nifk-1 – RRM domain-containing protein, Caenorhabditis elegans

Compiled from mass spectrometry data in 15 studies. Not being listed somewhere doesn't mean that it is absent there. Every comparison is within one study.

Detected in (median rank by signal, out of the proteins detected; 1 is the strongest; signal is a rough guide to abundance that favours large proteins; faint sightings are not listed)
• gonad; #290 of 2500 (1 study)
• whole animal; #590 of 5000 (3 studies, 580 to 970)
• whole organism; #910 of 4500 (5 studies, 760 to 1800)
• adult worm; #740 of 2100 (1 study)
• young adult; #1200 of 4900 (1 study)
• L4 larva; #970 of 1700 (1 study)
• intestine; #1200 of 2100 (1 study)

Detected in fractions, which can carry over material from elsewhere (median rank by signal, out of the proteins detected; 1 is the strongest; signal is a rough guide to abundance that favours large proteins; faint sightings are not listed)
• whole animal, polysomes; #540 of 2900 (1 study)
• whole animal, insoluble fraction; #630 of 3900 (1 study)

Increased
• adult day 10 vs adult day 5, in single whole adult Caenorhabditis elegans worms: 1.5x (n=10)
• added Hsp16.2 vs no added chaperone, in insoluble fraction of lysate from non-synchronized hsp-17 deletion Caenorhabditis elegans heated at 37 °C: 3.2x (n=4)

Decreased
• added Hsp17 vs no added chaperone, in soluble fraction of lysate from non-synchronized hsp-17 deletion Caenorhabditis elegans heated at 37 °C: 1.6x (n=4)
• added Sip1 vs no added chaperone, in insoluble fraction of lysate from non-synchronized hsp-17 deletion Caenorhabditis elegans heated at 37 °C: 9.7x (n=4)

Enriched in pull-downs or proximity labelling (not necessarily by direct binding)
• unmodified C RNA bait vs beads only, in streptavidin bead pull-downs from gravid adult Caenorhabditis elegans lysate: 14x (n=3)

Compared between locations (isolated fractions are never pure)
• gonad vs intestine, single-worm tissue, in Caenorhabditis elegans: 8.2x higher (n=6)
• gonad vs intestine, tissue pooled from five worms, in Caenorhabditis elegans: 2.7x higher (n=4)
• gonad vs intestine, in Caenorhabditis elegans: 8.3x higher (n=3)